**ispG (4-hydroxy-3-methylbut-2-en-1-yl diphosphate synthase (flavodoxin)), Cupriavidus metallidurans**

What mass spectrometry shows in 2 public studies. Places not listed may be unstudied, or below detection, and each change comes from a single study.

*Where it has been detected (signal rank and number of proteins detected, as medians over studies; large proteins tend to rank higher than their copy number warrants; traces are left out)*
  cultured cells: rank 550 of 1900 (2 studies, 350 to 760)

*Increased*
  copper (24 h) vs untreated — Cupriavidus metallidurans CH34 cells in mineral water — 3.3× (n=3)
  copper (5 days) vs untreated — Cupriavidus metallidurans CH34 cells in mineral water — 3.4× (n=3)
  copper ions (2 days) vs untreated — Cupriavidus metallidurans CH34 cells in mineral water — 5× (n=3)
  copper ions (3 days) vs untreated — Cupriavidus metallidurans CH34 cells in mineral water — 12× (n=3)
  copper ions (4 days) vs untreated — Cupriavidus metallidurans CH34 cells in mineral water — 10× (n=3)